Baicalin

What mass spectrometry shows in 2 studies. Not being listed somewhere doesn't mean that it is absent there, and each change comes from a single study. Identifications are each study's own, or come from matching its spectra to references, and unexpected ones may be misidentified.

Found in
urine (Homo sapiens) | 1 study
cecal contents (Mus musculus) | 1 study
cecal contents (Mus musculus with Eggerthella lenta) | 1 study
large intestine contents (Mus musculus) | 1 study
large intestine contents (Mus musculus with Eggerthella lenta) | 1 study
small intestine contents (Mus musculus) | 1 study
small intestine contents (Mus musculus with Eggerthella lenta) | 1 study